== RTN1 (Reticulon) in Sus scrofa [A0A5G2QEA3] ==

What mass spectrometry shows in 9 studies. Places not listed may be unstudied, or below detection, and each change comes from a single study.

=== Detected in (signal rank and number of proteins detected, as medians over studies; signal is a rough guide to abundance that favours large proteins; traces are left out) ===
caudate nucleus | rank 300 of 5100 (1 study)
pituitary gland | rank 380 of 6400 (1 study)
cerebral cortex | rank 340 of 4600 (1 study)
glomerulus | rank 480 of 1400 (1 study)
lung | rank 1100 of 4600 (1 study)
lung | rank 2100 of 6100 (1 study)
anterior pituitary cells | rank 2700 of 6400 (1 study)
lung lower lobe | rank 2000 of 3200 (1 study)
lung upper lobe | rank 1900 of 2900 (1 study)
endometrium | rank 2600 of 5100 (1 study)
pancreas | rank 4300 of 6900 (1 study)